== VAT1 Vesicle amine transport 1 in Canis lupus ==

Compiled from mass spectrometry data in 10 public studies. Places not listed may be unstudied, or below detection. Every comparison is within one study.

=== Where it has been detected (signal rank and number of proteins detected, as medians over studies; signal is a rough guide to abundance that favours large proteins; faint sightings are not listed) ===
endothelial colony-forming cells [rank 130 of 7200 (1 study)]
mammary tumor [rank 340 of 2000 (1 study)]
MDCK cells (Canis lupus familiaris with Influenza A virus) [rank 640 of 1300 (1 study)]
SI-6 cells (Canis lupus familiaris with Influenza A virus) [rank 700 of 1300 (1 study)]

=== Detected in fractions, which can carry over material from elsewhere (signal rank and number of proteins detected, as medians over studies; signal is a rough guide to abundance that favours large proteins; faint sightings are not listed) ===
MDCK cells, extracellular vesicles [rank 64 of 570 (1 study)]
dog uterine stromal cells, extracellular vesicles [rank 140 of 2200 (1 study)]
adipose-derived mesenchymal stem cells, culture medium [rank 130 of 770 (1 study)]
cerebrospinal fluid, extracellular vesicles [rank 380 of 1300 (1 study)]
distal colon, mucus [rank 740 of 3600 (1 study)]
proximal colon, mucus [rank 730 of 3200 (1 study)]
jejunum, mucus [rank 860 of 3500 (1 study)]
ileum, mucus [rank 820 of 3100 (1 study)]
duodenum, mucus [rank 870 of 3300 (1 study)]

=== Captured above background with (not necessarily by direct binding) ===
anti-GFP pull-downs from MDCK-C7 cells expressing tagged human claudins or GFP | claudin 10b pull-down vs GFP alone | 2.3× (n=4)
streptavidin pull-downs of APEX2 proximity-labelled proteins from MDCK-II cells | Pals1-APEX2-EGFP (0 min) vs NES-APEX2 control | 2.8× (n=4)

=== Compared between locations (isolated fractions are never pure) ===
pooled cerebrospinal fluid from dogs | SEC fraction 3 vs SEC fraction 5 | 5.1× higher (n=3)